# A0A0D3BD02 Glutathione reductase in Brassica oleracea

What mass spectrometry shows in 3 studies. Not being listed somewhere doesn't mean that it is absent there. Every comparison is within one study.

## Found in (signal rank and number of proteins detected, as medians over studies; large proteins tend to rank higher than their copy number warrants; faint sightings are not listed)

- fermented cabbage (microbial community with Brassica oleracea) — #400 of 1000 (1 study)
- leaf — #1100 of 5200 (1 study)

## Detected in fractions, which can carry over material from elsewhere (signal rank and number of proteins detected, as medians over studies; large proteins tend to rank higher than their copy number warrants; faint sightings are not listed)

- apoplast, extracellular vesicles — #210 of 890 (1 study)